## Os05g0244600 (Os05g0244600 protein) in Oryza sativa

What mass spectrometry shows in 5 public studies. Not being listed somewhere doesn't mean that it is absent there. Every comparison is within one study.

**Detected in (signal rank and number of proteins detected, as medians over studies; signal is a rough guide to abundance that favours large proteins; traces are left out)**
  cultured cells [rank 710 of 1900 (1 study)]
  shoot (Oryza sativa with Rhizoctonia solani) [rank 1700 of 4300 (1 study)]
  shoot [rank 2000 of 4300 (1 study)]
  seedling [rank 2400 of 4200 (1 study)]
  leaf [rank 3500 of 8200 (2 studies, 2000 to 5000)]